# Homo sapiens PKHD1 Fibrocystin

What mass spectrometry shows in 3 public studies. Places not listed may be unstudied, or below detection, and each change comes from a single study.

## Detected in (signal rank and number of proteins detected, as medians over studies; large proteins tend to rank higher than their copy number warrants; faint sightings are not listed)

  vertebra — rank 1200 of 5700 (1 study)
  pelvis — rank 1400 of 5400 (1 study)
  skull — rank 1500 of 5100 (1 study)
  vertebra bone marrow — rank 2500 of 5400 (1 study)
  pelvis bone marrow — rank 2700 of 5500 (1 study)
  kidney organoids — rank 2400 of 4200 (1 study)
  iPSC-derived dopaminergic neurons — rank 5800 of 8800 (1 study)